Drosophila melanogaster Sras CAAX prenyl protease 2

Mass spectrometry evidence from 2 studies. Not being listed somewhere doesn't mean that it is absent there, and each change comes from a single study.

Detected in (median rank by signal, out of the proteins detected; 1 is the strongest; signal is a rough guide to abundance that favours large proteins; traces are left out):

- S2R+ cells — #2300 of 4200 (1 study)

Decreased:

- P. entomophila infection (16 h) vs uninfected, in dissected guts of adult female Drosophila melanogaster: 5.6× (n=5)
- Fl(2)d knockdown vs lacZ control knockdown, in Drosophila S2R+ cells: 2.4× (n=4)